**C25A1.4, RRM domain-containing protein, Caenorhabditis elegans**

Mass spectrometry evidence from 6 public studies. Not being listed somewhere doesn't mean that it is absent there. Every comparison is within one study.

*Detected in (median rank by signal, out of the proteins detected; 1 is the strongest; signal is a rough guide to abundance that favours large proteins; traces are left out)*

* whole body; #1200 of 5100 (3 studies, 1200 to 1700)
* larva; #1200 of 3300 (1 study)
* dauer larva; #1200 of 3100 (1 study)
* young adult; #1700 of 5400 (1 study)

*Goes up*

* whole L1 larvae of Caenorhabditis elegans (wild type N2) | UV-B (60 mJ/cm2, 6 h) vs mock treatment | 1.7× (n=5)
* whole L1 larvae of Caenorhabditis elegans lin-52(n771) mutants | UV-B (60 mJ/cm2, 6 h) vs mock treatment | 1.6× (n=5)